Heart proteome of malonyl-CoA decarboxylase knockout mice versus wild type

Malonyl-CoA decarboxylase (encoded by Mlycd) converts malonyl-CoA to acetyl-CoA. Its loss raises malonyl-CoA, which inhibits the entry of fatty acids into mitochondria through CPT1 and also supplies the acyl group for lysine malonylation of proteins. Whole hearts from knockout mice and wild-type controls were compared by TMT-labelled mass spectrometry.

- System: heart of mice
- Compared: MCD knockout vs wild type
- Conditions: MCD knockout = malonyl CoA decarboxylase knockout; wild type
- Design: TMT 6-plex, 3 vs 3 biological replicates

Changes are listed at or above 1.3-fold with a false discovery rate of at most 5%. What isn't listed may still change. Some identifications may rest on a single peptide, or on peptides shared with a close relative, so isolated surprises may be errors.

Of 3933 proteins tested, 7 were higher and 1 lower in “MCD knockout” than in “wild type”.

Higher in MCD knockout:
- Pdk4 [Pyruvate dehydrogenase (acetyl-transferring)] kinase isozyme 4, mitochondrial [O70571]; 1.6-fold, 3/3 agree, q=0.02
- Acot1 Acyl-coenzyme A thioesterase 1 [O55137]; 1.6-fold, 3/3 agree, q=0.02
- Hsd17b11 Estradiol 17-beta-dehydrogenase 11 [Q9EQ06]; 1.5-fold, 3/3 agree, q=0.03
- Ucp3 Putative mitochondrial transporter UCP3 [P56501]; 1.4-fold, 3/3 agree, q=0.02
- Acot2 Acyl-coenzyme A thioesterase 2, mitochondrial [Q9QYR9]; 1.4-fold, 3/3 agree, q=0.01
- Dysf Dysferlin [A0A0N4SVX9]; 1.3-fold, 3/3 agree, q=0.01
- Fbp2 Fructose-1,6-bisphosphatase isozyme 2 [P70695]; 1.3-fold, 3/3 agree, q=0.01

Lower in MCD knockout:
- Mlycd Malonyl-CoA decarboxylase, mitochondrial [Q99J39]; 4.5-fold, 3/3 agree, q=3e-05

Malonyl-CoA decarboxylase itself falls most, confirming the knockout, and a few other proteins pass the test. Those that rise include Pdk4, Ucp3, and the thioesterases Acot1 and Acot2, a group of genes typically induced by lipid-sensing transcription programs when fatty acid handling is altered.